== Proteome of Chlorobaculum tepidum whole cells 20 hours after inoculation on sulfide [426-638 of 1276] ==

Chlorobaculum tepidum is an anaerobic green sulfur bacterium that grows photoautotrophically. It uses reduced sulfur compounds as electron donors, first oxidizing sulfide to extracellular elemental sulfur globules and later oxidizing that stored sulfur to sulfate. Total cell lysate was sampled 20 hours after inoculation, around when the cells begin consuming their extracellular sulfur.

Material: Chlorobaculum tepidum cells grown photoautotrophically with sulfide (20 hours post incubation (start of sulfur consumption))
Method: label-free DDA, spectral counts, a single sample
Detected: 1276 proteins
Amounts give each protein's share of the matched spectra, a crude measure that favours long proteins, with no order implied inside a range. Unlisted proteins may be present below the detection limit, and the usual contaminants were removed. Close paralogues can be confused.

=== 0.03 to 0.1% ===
Acetyl-coenzyme A carboxylase carboxyl transferase subunit alpha (accA); Acyl carrier protein (acpP); N-acetylmuramoyl-L-alanine amidase (amiB); Acetylglutamate kinase (argB); Arginine biosynthesis bifunctional protein ArgJ (argJ); Aspartate aminotransferase (aspC-1); Bacteriochlorophyll synthase, 23 kDa subunit (bchJ); Geranylgeranyl diphosphate reductase (bchP); Chlorophyllide reductase, BchY subunit (bchY); Chlorophyllide reductase subunit Z (bchZ); thioredoxin-dependent peroxiredoxin (bcp-1); thioredoxin-dependent peroxiredoxin (bcp-2); Basic membrane protein A (bmpA); Precorrin-3B C17-methyltransferase/precorrin-8X methylmutase (cbiCH); Precorrin-4 C11-methyltransferase/cobalamin biosynthesis protein (cbiGF); Cyclopropane-fatty-acyl-phospholipid synthase (cfa1); Cytidylate kinase (cmk); Phosphopantetheine adenylyltransferase (coaD); Carotenoid phi-ring synthase (crtU).
Chlorosome protein J (csmJ); Hydrolase, haloacid dehalogenase-like family (CT0014); Sec translocon accessory complex subunit YajC (CT0065); 3-deoxy-D-manno-octulosonate 8-phosphate phosphatase (CT0087); Glycosyl hydrolase, family 3 (CT0090); Outer membrane protein, putative (CT0107); DUF4412 domain-containing protein (CT0109); TIGR01777 family protein (CT0131); P-II family protein (CT0134); NAD-dependent epimerase/dehydratase domain-containing protein (CT0189); ABC transporter, ATP-binding protein (CT0215); Uncharacterized protein (CT0291); DnaK suppressor protein, putative (CT0312); dITP/XTP pyrophosphatase (CT0330); Alpha-amylase family protein (CT0340); Uncharacterized protein (CT0347); ABC transporter, ATP-binding protein (CT0375); Transporter (CT0395); CobN protein, putative (CT0418).
HTH OST-type domain-containing protein (CT0467); Hydrogenase, putative (CT0474); NAD(P)-binding domain-containing protein (CT0483); ABC-type export system, membrane fusion protein (CT0553); ABC-type export system, outer membrane channel protein (CT0554); Protein TolB homolog (CT0636); C_GCAxxG_C_C family protein (CT0642); Transcriptional regulator, ArsR family (CT0646); ABC transporter, periplasmic substrate-binding protein (CT0670); Schlafen AlbA-2 domain-containing protein (CT0676); Outer membrane efflux protein, putative (CT0758); HIT family protein (CT0760); Protein QmcA (CT0796); Phytoene desaturase (CT0807); Glycosyl hydrolase, family 65 (CT0838); Glycosyl transferase, group 1 family protein (CT0839); Peroxiredoxin family protein (CT0861); Heterodisulfide reductase, putative (CT0868); Lipoprotein, putative (CT0872).
Sulfide-quinone reductase, putative (CT0876); Transketolase, N-terminal subunit (CT0963); Alpha-amylase family protein (CT0977); Membrane-bound lytic murein transglycosylase, putative (CT0979); N-acetyltransferase domain-containing protein (CT0983); Uncharacterized protein (CT0984); PolyA polymerase family protein (CT0990); Oxidoreductase, Gfo/Idh/MocA family (CT0991); ATPase AAA-type core domain-containing protein (CT0993); YecA family protein (CT1066); DUF3570 domain-containing protein (CT1073); Polyphosphate kinase-2-related domain-containing protein (CT1082); CRISPR-associated protein, TM1801 family (CT1132); CRISPR-associated protein, CT1133 family (CT1133); Long-chain-fatty-acid--CoA ligase, putative (CT1156); DUF4136 domain-containing protein (CT1157); Type III restriction system endonuclease, putative (CT1161); Polyprenyl synthetase (CT1206); Heterodisulfide reductase, subunit C/succinate dehydrogenase, subunit C (CT1245).
Hydrogenase, iron-sulfur binding protein, putative (CT1248); PhoH-like protein (CT1259); DUF4410 domain-containing protein (CT1283); Multidrug resistance protein, FusA/NodT family (CT1286); Multidrug resistance protein, AcrB/AcrD family (CT1287); Multidrug resistance protein, AcrA/AcrE family (CT1288); Ferritin/DPS domain-containing protein (CT1328); Outer membrane efflux protein, putative (CT1347); Amine oxidase domain-containing protein (CT1357); Peptide ABC transporter, periplasmic peptide-binding protein, putative (CT1420); Uncharacterized protein (CT1445); NADPH-dependent FMN reductase-like domain-containing protein (CT1462); DegT/DnrJ/EryC1/StrS family protein (CT1477); Agmatine deiminase (CT1508); Transcriptional regulator (CT1569); DUF2971 domain-containing protein (CT1589); DUF3352 domain-containing protein (CT1613); DNA helicase, putative (CT1622); Methyltransferase type 12 (CT1637).
Es1 family protein (CT1680); Hydrolase, haloacid dehalogenase-like family (CT1708); Exopolyphosphatase, putative (CT1713); Ferrous iron transporter FeoA-like domain-containing protein (CT1744); Transporter (CT1745); DUF1207 domain-containing protein (CT1801); Uncharacterized protein (CT1812); Pyridoxal phosphate homeostasis protein (CT1814); Partitioning protein, ParB family (CT1851); Acetyltransferase, CysE/LacA/LpxA/NodL family (CT1899); Uncharacterized protein (CT1900); RNA-binding protein (CT1904.1); WD-repeat family protein (CT1986); SbsA Ig-like domain-containing protein (CT2013); Aminoglycoside phosphotransferase domain-containing protein (CT2055); arsenite-transporting ATPase (CT2070); NADH oxidase, putative (CT2078); UDP-N-acetylglucosamine 2-epimerase, putative (CT2095); Adhesion protein, putative (CT2106).
DUF3856 domain-containing protein (CT2138); Thioesterase domain-containing protein (CT2140); YfhO family protein (CT2205); Thiol:disulfide interchange protein, thioredoxin family protein (CT2233); uroporphyrinogen-III C-methyltransferase (CT2238); DNA-directed DNA polymerase (CT2284); Serine acetyltransferase (cysE); cysteine synthase (cysK); 4-hydroxy-tetrahydrodipicolinate reductase (dapB); 2,3,4,5-tetrahydropyridine-2,6-dicarboxylate N-succinyltransferase (dapD); D-alanine--D-alanine ligase (ddl); Coenzyme A biosynthesis bifunctional protein CoaBC (dfp); Chromosomal replication initiator protein DnaA (dnaA); Replicative DNA helicase (dnaB); DNA polymerase III subunit gamma/tau (dnaZX); DsrH protein (dsrH); Multidrug resistance protein A (emrA); Malonyl CoA-acyl carrier protein transacylase (fabD); Ferrous iron transport protein B (feoB-2).
DNA translocase FtsK (ftsK); Signal recognition particle receptor FtsY (ftsY); UDP-glucose 4-epimerase (galE); Glycine cleavage system H protein (gcvH); Glycogen synthase (glgA); Citrate synthase (gltA); Guanylate kinase (gmk); phosphoglycolate phosphatase (gph); Glycerol-3-phosphate dehydrogenase [NAD(P)+] (gpsA); Protein GrpE (grpE); Uroporphyrinogen-III synthase (hemD); Imidazole glycerol phosphate synthase subunit HisF (hisF); HPr kinase/phosphorylase (hprK); site-specific DNA-methyltransferase (adenine-specific) (hsdM-2); Type I restriction system specificity protein (hsdS-2); DNA-binding protein HU-beta (hupB); Hydrogenase/sulfur reductase, gamma subunit (hydG-2); cysteine desulfurase (iscS); IscU protein (iscU).
Signal peptidase I (lepB); DNA ligase (ligA); Dihydrolipoyl dehydrogenase (lpd); Acyl-[acyl-carrier-protein]--UDP-N-acetylglucosamine O-acyltransferase (lpxA); Methionine aminopeptidase (map); Nucleoside triphosphate pyrophosphohydrolase (mazG); Isochorismate synthase MenF (menF); Methylenetetrahydrofolate reductase (metF); tRNA modification GTPase MnmE (mnmE); site-specific DNA-methyltransferase (adenine-specific) (mod); Putative pyrophosphorylase ModD (modD); Penicillin-binding protein 2 (mrdA); UDP-N-acetylglucosamine 1-carboxyvinyltransferase (murA); UDP-N-acetylmuramate--L-alanine ligase (murC); UDP-N-acetylmuramoyl-tripeptide--D-alanyl-D-alanine ligase (murF); DNA mismatch repair protein MutS (mutS); Probable nicotinate-nucleotide pyrophosphorylase [carboxylating] (nadC); beta-N-acetylhexosaminidase (nagA); NADH dehydrogenase I, 23 kDa subunit (ndhI).
Transcription antitermination protein NusB (nusB); 3-methyl-2-oxobutanoate hydroxymethyltransferase (panB); Phosphoenolpyruvate carboxykinase [GTP] (pckG); Probable pyruvoyl-dependent arginine decarboxylase (pdaD); Prephenate dehydratase (pheA); Phosphate-specific transport system accessory protein PhoU (phoU); Polyphosphate kinase 1 (ppk1); Peptide chain release factor 1 (prfA); Ribosomal protein L11 methyltransferase (prmA); Phosphate import ATP-binding protein PstB (pstB); Phosphoenolpyruvate-protein phosphotransferase (ptsI); N5-carboxyaminoimidazole ribonucleotide mutase (purE); Phosphoribosylformylglycinamidine cyclo-ligase (purM); Formate-dependent phosphoribosylglycinamide formyltransferase (purT); Aspartate carbamoyltransferase catalytic subunit (pyrB); Ribosome-binding factor A (rbfA); dTDP-glucose 4,6-dehydratase (rfbB); 6,7-dimethyl-8-ribityllumazine synthase (ribH); Ribosomal protein uS12 methylthiotransferase RimO (rimO).
Ribose-5-phosphate isomerase (rpiB); Large ribosomal subunit protein bL20 (rplT); RNA polymerase sigma-54 factor (rpoN); Small ribosomal subunit protein uS8 (rpsH); Small ribosomal subunit protein uS12 (rpsL); Small ribosomal subunit protein uS13 (rpsM); Small ribosomal subunit protein bS18 (rpsR); Ribosomal silencing factor RsfS (rsfS); Exonuclease SbcC (sbcC); Phosphoserine phosphatase (serB); Protease IV (sppA); Single-stranded DNA-binding protein 1 (ssb1); Thiazole synthase (thiG); ThiH protein (thiH); Thymidylate kinase (tmk); Tryptophan synthase alpha chain (trpA); Tryptophan synthase beta chain (trpB-1); Indole-3-glycerol phosphate synthase (trpC); Tryptophan--tRNA ligase (trpS).
UvrABC system protein A (uvrA1); UvrABC system protein A (uvrA2); AP (Apurinic or apyrimidinic) endonuclease, xth family (xth); Glucose-6-phosphate 1-dehydrogenase (zwf).